# LDBPK_250680, Epsin, putative, Leishmania donovani

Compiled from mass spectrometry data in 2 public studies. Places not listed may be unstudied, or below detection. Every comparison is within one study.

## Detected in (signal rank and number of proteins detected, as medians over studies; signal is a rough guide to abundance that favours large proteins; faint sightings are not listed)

* axenic amastigotes: #350 of 2500 (1 study)
* cultured cells: #940 of 5800 (2 studies, 770 to 1100)

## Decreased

* Leishmania donovani ornithine decarboxylase deletion (del-odc) promastigotes | 48 h putrescine starvation vs putrescine-supplemented 0 h | 1.3x (n=3)